Protein abundance in cultured mouse R1 embryonic stem cells [1-230 of 4149]

R1 is a widely used line of mouse embryonic stem cells derived from the inner cell mass of a blastocyst. The cells are pluripotent and can form all tissues of the embryo. Whole-cell proteins were digested, fractionated by HPLC and quantified without labels by LC-MS/MS.

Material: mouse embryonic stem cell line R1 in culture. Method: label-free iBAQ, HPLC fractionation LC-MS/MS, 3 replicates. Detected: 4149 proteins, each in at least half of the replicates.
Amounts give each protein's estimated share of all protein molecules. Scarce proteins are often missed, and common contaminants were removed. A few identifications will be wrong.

- Hspe1 10 kDa heat shock protein, mitochondrial: 1.7%
- H3c2 Histone H3.2: 1.3%
- Atp5f1b ATP synthase F(1) complex catalytic subunit beta, mitochondrial: 1.1%
- H2bc18 Histone H2B type 2-B: 1.1%
- H4c1 Histone H4: 1%
- Eef1a1 Elongation factor 1-alpha 1: 1%
- Mdh2 Malate dehydrogenase, mitochondrial: 0.99%
- Hspd1 60 kDa heat shock protein, mitochondrial: 0.95%
- H2ac20 Histone H2A type 2-C: 0.89%
- Slc25a5 ADP/ATP translocase 2: 0.82%
- Actg1 Actin, cytoplasmic 2: 0.75%
- Atp5f1a ATP synthase F(1) complex subunit alpha, mitochondrial: 0.69%
- H3c1 Histone H3.1: 0.68%
- Phb1 Prohibitin 1: 0.67%
- Rps14 Small ribosomal subunit protein uS11: 0.66%
- Atp5me ATP synthase F(0) complex subunit e, mitochondrial: 0.66%
- Rplp1 Large ribosomal subunit protein P1: 0.65%
- Atp5mf ATP synthase F(0) complex subunit f, mitochondrial: 0.55%
- Rpl38 Large ribosomal subunit protein eL38: 0.53%
- Atp5pf ATP synthase peripheral stalk subunit F6, mitochondrial: 0.51%
- Shmt2 Serine hydroxymethyltransferase, mitochondrial: 0.51%
- Mtco2 Cytochrome c oxidase subunit 2: 0.49%
- Atp5pd ATP synthase peripheral stalk subunit d, mitochondrial: 0.48%
- Atp5po ATP synthase peripheral stalk subunit OSCP, mitochondrial: 0.48%
- Tdh L-threonine 3-dehydrogenase, mitochondrial: 0.47%
- Hspa9 Stress-70 protein, mitochondrial: 0.47%
- Atp5mg ATP synthase F(0) complex subunit g, mitochondrial: 0.45%
- Atp5f1c ATP synthase F(1) complex subunit gamma, mitochondrial: 0.45%
- Rplp2 Large ribosomal subunit protein P2: 0.44%
- Atp5f1e ATP synthase F(1) complex subunit epsilon, mitochondrial: 0.44%
- Mtatp8 ATP synthase F(0) complex subunit 8: 0.42%
- Vdac1 Non-selective voltage-gated ion channel VDAC1: 0.4%
- Prdx1 Peroxiredoxin-1: 0.39%
- Hspa5 Endoplasmic reticulum chaperone BiP: 0.39%
- Rpl13 Large ribosomal subunit protein eL13: 0.37%
- Rpsa Small ribosomal subunit protein uS2: 0.37%
- Rps17 Small ribosomal subunit protein eS17: 0.37%
- Ppia Peptidyl-prolyl cis-trans isomerase A: 0.37%
- Rpl39 Large ribosomal subunit protein eL39: 0.36%
- Rps27a Ubiquitin-ribosomal protein eS31 fusion protein: 0.36%
- Rpl18 Large ribosomal subunit protein eL18: 0.35%
- Phb2 Prohibitin-2: 0.35%
- Rpl17 Large ribosomal subunit protein uL22: 0.34%
- Rpl23a Large ribosomal subunit protein uL23: 0.34%
- Rpl27 Large ribosomal subunit protein eL27: 0.34%
- Npm1 Nucleophosmin: 0.34%
- Uqcrh Cytochrome b-c1 complex subunit 6, mitochondrial: 0.34%
- Aldh2 Aldehyde dehydrogenase, mitochondrial: 0.34%
- Cox6c Cytochrome c oxidase subunit 6C: 0.33%
- Atp5pb ATP synthase peripheral stalk subunit b, mitochondrial: 0.33%
- Rps7 Small ribosomal subunit protein eS7: 0.32%
- Tomm22 Mitochondrial import receptor subunit TOM22 homolog: 0.31%
- Rpl10 Large ribosomal subunit protein uL16: 0.31%
- Rpl12 Large ribosomal subunit protein uL11: 0.31%
- Cox4i1 Cytochrome c oxidase subunit 4 isoform 1, mitochondrial: 0.31%
- Cox6b1 Cytochrome c oxidase subunit 6B1: 0.3%
- Rpl26 Large ribosomal subunit protein uL24: 0.29%
- Rpl4 Large ribosomal subunit protein uL4: 0.29%
- Cox5b Cytochrome c oxidase subunit 5B, mitochondrial: 0.29%
- Glud1 Glutamate dehydrogenase 1, mitochondrial: 0.29%
- Calr Calreticulin: 0.29%
- Rps20 Small ribosomal subunit protein uS10: 0.29%
- Rps28 Small ribosomal subunit protein eS28: 0.29%
- Rps18 Small ribosomal subunit protein uS13: 0.29%
- Cs Citrate synthase, mitochondrial: 0.28%
- Rps29 Small ribosomal subunit protein uS14: 0.28%
- Got2 Aspartate aminotransferase, mitochondrial: 0.28%
- H1-2 Histone H1.2: 0.28%
- Ndufa4 Cytochrome c oxidase subunit NDUFA4: 0.28%
- Rpl14 Large ribosomal subunit protein eL14: 0.27%
- Rps8 Small ribosomal subunit protein eS8: 0.27%
- Rps6 Small ribosomal subunit protein eS6: 0.27%
- Tufm Elongation factor Tu, mitochondrial: 0.27%
- Hadh Hydroxyacyl-coenzyme A dehydrogenase, mitochondrial: 0.27%
- Slc2a3 Solute carrier family 2, facilitated glucose transporter member 3: 0.26%
- Rpl6 Large ribosomal subunit protein eL6: 0.26%
- Pdia3 Protein disulfide-isomerase A3: 0.26%
- Slirp SRA stem-loop-interacting RNA-binding protein, mitochondrial: 0.26%
- H1-1 Histone H1.1: 0.25%
- Uqcrc1 Cytochrome b-c1 complex subunit 1, mitochondrial: 0.25%
- Tubb4b Tubulin beta-4B chain: 0.25%
- Hsp90b1 Endoplasmin: 0.24%
- C1qbp Complement component 1 Q subcomponent-binding protein, mitochondrial: 0.24%
- Rps13 Small ribosomal subunit protein uS15: 0.24%
- Rps4x Small ribosomal subunit protein eS4: 0.24%
- Lrrc59 Leucine-rich repeat-containing protein 59: 0.24%
- Vdac2 Non-selective voltage-gated ion channel VDAC2: 0.24%
- Grpel1 GrpE protein homolog 1, mitochondrial: 0.23%
- Rpl5 Large ribosomal subunit protein uL18: 0.23%
- Mtch2 Mitochondrial carrier homolog 2: 0.23%
- Tomm40 Mitochondrial import receptor subunit TOM40 homolog: 0.23%
- Atp5f1d ATP synthase F(1) complex subunit delta, mitochondrial: 0.23%
- Rps23 Small ribosomal subunit protein uS12: 0.23%
- Rps19 Small ribosomal subunit protein eS19: 0.23%
- Ak4 Adenylate kinase 4, mitochondrial: 0.23%
- Rpl8 Large ribosomal subunit protein uL2: 0.22%
- Rpl21 Large ribosomal subunit protein eL21: 0.22%
- Pycr2 Pyrroline-5-carboxylate reductase 2: 0.22%
- Rpl31 Large ribosomal subunit protein eL31: 0.22%
- Rpl32 Large ribosomal subunit protein eL32: 0.22%
- Cfl1 Cofilin-1: 0.22%
- Slc2a1 Solute carrier family 2, facilitated glucose transporter member 1: 0.22%
- Rps21 Small ribosomal subunit protein eS21: 0.22%
- Rpl29 Large ribosomal subunit protein eL29: 0.22%
- Rpl37a Large ribosomal subunit protein eL43: 0.22%
- Rps9 Small ribosomal subunit protein uS4: 0.22%
- Gapdh Glyceraldehyde-3-phosphate dehydrogenase: 0.22%
- Eif5a Eukaryotic translation initiation factor 5A-1: 0.22%
- Uqcrb Cytochrome b-c1 complex subunit 7: 0.22%
- Rps3a Small ribosomal subunit protein eS1: 0.22%
- Rps3 Small ribosomal subunit protein uS3: 0.21%
- Etfb Electron transfer flavoprotein subunit beta: 0.21%
- Hmgb2 High mobility group protein B2: 0.21%
- Pdia6 Protein disulfide-isomerase A6: 0.21%
- Uqcrfs1 Cytochrome b-c1 complex subunit Rieske, mitochondrial: 0.21%
- P4hb Protein disulfide-isomerase: 0.21%
- Rps25 Small ribosomal subunit protein eS25: 0.2%
- Idh3a Isocitrate dehydrogenase [NAD] subunit alpha, mitochondrial: 0.2%
- Rpl10a Large ribosomal subunit protein uL1: 0.2%
- Mrpl12 Large ribosomal subunit protein bL12m: 0.2%
- Mif Macrophage migration inhibitory factor: 0.2%
- Hsp90ab1 Heat shock protein HSP 90-beta: 0.2%
- Rplp0 Large ribosomal subunit protein uL10: 0.2%
- Rps15a Small ribosomal subunit protein uS8: 0.2%
- Rpl11 Large ribosomal subunit protein uL5: 0.2%
- Tuba1a Tubulin alpha-1A chain: 0.2%
- Rpl30 Large ribosomal subunit protein eL30: 0.19%
- Eef1g Elongation factor 1-gamma: 0.19%
- Rps15 Small ribosomal subunit protein uS19: 0.19%
- Rps26 Small ribosomal subunit protein eS26: 0.19%
- Slc25a3 Solute carrier family 25 member 3: 0.19%
- Rpl34 Large ribosomal subunit protein eL34: 0.19%
- Rpl3 Large ribosomal subunit protein uL3: 0.19%
- Trap1 Heat shock protein 75 kDa, mitochondrial: 0.19%
- Canx Calnexin: 0.18%
- Rps11 Small ribosomal subunit protein uS17: 0.18%
- Rpl27a Large ribosomal subunit protein uL15: 0.18%
- Rps27 Small ribosomal subunit protein eS27: 0.17%
- Rps24 Small ribosomal subunit protein eS24: 0.17%
- Slc25a13 Electrogenic aspartate/glutamate antiporter SLC25A13, mitochondrial: 0.17%
- Pdha1 Pyruvate dehydrogenase E1 component subunit alpha, somatic form, mitochondrial: 0.17%
- Sdha Succinate dehydrogenase [ubiquinone] flavoprotein subunit, mitochondrial: 0.17%
- Rps10 Small ribosomal subunit protein eS10: 0.17%
- Rps2 Small ribosomal subunit protein uS5: 0.17%
- Rpl7a Large ribosomal subunit protein eL8: 0.16%
- Hnrnpa3 Heterogeneous nuclear ribonucleoprotein A3: 0.16%
- Rpl15 Large ribosomal subunit protein eL15: 0.16%
- Eef1b Elongation factor 1-beta: 0.16%
- Chchd4 Mitochondrial intermembrane space import and assembly protein 40: 0.16%
- Sod2 Superoxide dismutase [Mn], mitochondrial: 0.16%
- Rpl23 Large ribosomal subunit protein uL14: 0.16%
- H2az2 Histone H2A.V: 0.16%
- Fh Fumarate hydratase, mitochondrial: 0.16%
- Rpl19 Large ribosomal subunit protein eL19: 0.16%
- Cox17 Cytochrome c oxidase copper chaperone: 0.16%
- Hnrnpa1 Heterogeneous nuclear ribonucleoprotein A1: 0.16%
- Fam162a Protein FAM162A: 0.16%
- Eif4a1 Eukaryotic initiation factor 4A-I: 0.15%
- L1td1 LINE-1 type transposase domain-containing protein 1: 0.15%
- Lap3 Cytosol aminopeptidase: 0.15%
- Dld Dihydrolipoyl dehydrogenase, mitochondrial: 0.15%
- Acadm Medium-chain specific acyl-CoA dehydrogenase, mitochondrial: 0.15%
- Hnrnpa2b1 Heterogeneous nuclear ribonucleoproteins A2/B1: 0.15%
- Cyb5r3 NADH-cytochrome b5 reductase 3: 0.15%
- Rack1 Small ribosomal subunit protein RACK1: 0.15%
- Idh2 Isocitrate dehydrogenase [NADP], mitochondrial: 0.15%
- Cox5a Cytochrome c oxidase subunit 5A, mitochondrial: 0.15%
- Ppib Peptidyl-prolyl cis-trans isomerase B: 0.15%
- Eef2 Elongation factor 2: 0.15%
- Idh3g Isocitrate dehydrogenase [NAD] subunit gamma 1, mitochondrial: 0.15%
- Rpl35 Large ribosomal subunit protein uL29: 0.15%
- Uqcrq Cytochrome b-c1 complex subunit 8: 0.15%
- Kgd4 Alpha-ketoglutarate dehydrogenase component 4: 0.14%
- Aifm1 Apoptosis-inducing factor 1, mitochondrial: 0.14%
- Rab1a Ras-related protein Rab-1A: 0.14%
- Aco2 Aconitate hydratase, mitochondrial: 0.14%
- Rpl22 Large ribosomal subunit protein eL22: 0.14%
- Rpl36 Large ribosomal subunit protein eL36: 0.14%
- Pdhb Pyruvate dehydrogenase E1 component subunit beta, mitochondrial: 0.14%
- Stoml2 Stomatin-like protein 2, mitochondrial: 0.14%
- Rpl7 Large ribosomal subunit protein uL30: 0.14%
- Npc2 NPC intracellular cholesterol transporter 2: 0.13%
- Hadha Trifunctional enzyme subunit alpha, mitochondrial: 0.13%
- Rps12 Small ribosomal subunit protein eS12: 0.13%
- Pabpc1 Polyadenylate-binding protein 1: 0.13%
- Cisd1 CDGSH iron-sulfur domain-containing protein 1: 0.13%
- Ndufv1 NADH dehydrogenase [ubiquinone] flavoprotein 1, mitochondrial: 0.13%
- Cyc1 Cytochrome c1, heme protein, mitochondrial: 0.13%
- Rpl35a Large ribosomal subunit protein eL33: 0.13%
- Hadhb Trifunctional enzyme subunit beta, mitochondrial: 0.13%
- Slc25a4 ADP/ATP translocase 1: 0.13%
- Rpl28 Large ribosomal subunit protein eL28: 0.13%
- Ndufa8 NADH dehydrogenase [ubiquinone] 1 alpha subcomplex subunit 8: 0.13%
- Calu Calumenin: 0.13%
- Rps5 Small ribosomal subunit protein uS7: 0.12%
- Ndufs1 NADH-ubiquinone oxidoreductase 75 kDa subunit, mitochondrial: 0.12%
- Ogdh 2-oxoglutarate dehydrogenase complex component E1: 0.12%
- Serbp1 SERPINE1 mRNA-binding protein 1: 0.12%
- Ndufb10 NADH dehydrogenase [ubiquinone] 1 beta subcomplex subunit 10: 0.12%
- Tsfm Elongation factor Ts, mitochondrial: 0.12%
- Naca Nascent polypeptide-associated complex subunit alpha: 0.12%
- Ndufs6 NADH dehydrogenase [ubiquinone] iron-sulfur protein 6, mitochondrial: 0.12%
- Immt MICOS complex subunit Mic60: 0.12%
- Tomm20 Mitochondrial import receptor subunit TOM20 homolog: 0.12%
- Rpn2 Dolichyl-diphosphooligosaccharide--protein glycosyltransferase subunit 2: 0.11%
- Ak2 Adenylate kinase 2, mitochondrial: 0.11%
- Ybx1 Y-box-binding protein 1: 0.11%
- Ywhae 14-3-3 protein epsilon: 0.11%
- Rps16 Small ribosomal subunit protein uS9: 0.11%
- Timm9 Mitochondrial import inner membrane translocase subunit Tim9: 0.11%
- Tpt1 Translationally-controlled tumor protein: 0.11%
- Fau Ubiquitin-like FUBI-ribosomal protein eS30 fusion protein: 0.11%
- Pdia4 Protein disulfide-isomerase A4: 0.11%
- Lrpprc Leucine-rich PPR motif-containing protein, mitochondrial: 0.11%
- Hspa8 Heat shock cognate 71 kDa protein: 0.11%
- Suclg1 Succinate--CoA ligase [ADP/GDP-forming] subunit alpha, mitochondrial: 0.11%
- Oat Ornithine aminotransferase, mitochondrial: 0.11%
- Chchd2 Coiled-coil-helix-coiled-coil-helix domain-containing protein 2: 0.11%
- Rpl13a Large ribosomal subunit protein uL13: 0.11%
- Rpl18a Large ribosomal subunit protein eL20: 0.11%
- Fkbp3 Peptidyl-prolyl cis-trans isomerase FKBP3: 0.11%
- Vapa Vesicle-associated membrane protein-associated protein A: 0.11%
- Vdac3 Non-selective voltage-gated ion channel VDAC3: 0.11%
- Ndufa3 NADH dehydrogenase [ubiquinone] 1 alpha subcomplex subunit 3: 0.11%
- Hnrnpab Heterogeneous nuclear ribonucleoprotein A/B: 0.11%
- Gldc Glycine dehydrogenase (decarboxylating), mitochondrial: 0.11%
- Dcakd Dephospho-CoA kinase domain-containing protein: 0.1%
- Tomm70 Mitochondrial import receptor subunit TOM70: 0.1%
- Ran GTP-binding nuclear protein Ran: 0.1%
- Tomm5 Mitochondrial import receptor subunit TOM5 homolog: 0.1%

Mitochondrial proteins are unusually prominent at the top, especially many subunits of ATP synthase, chaperonins HSP60/HSP10, prohibitins and respiratory-chain subunits, alongside histones and ribosomal proteins. Threonine dehydrogenase (Tdh) and mitochondrial serine hydroxymethyltransferase are both highly ranked. Tdh is a known feature of mouse embryonic stem cells, which break down threonine to supply glycine and one-carbon units.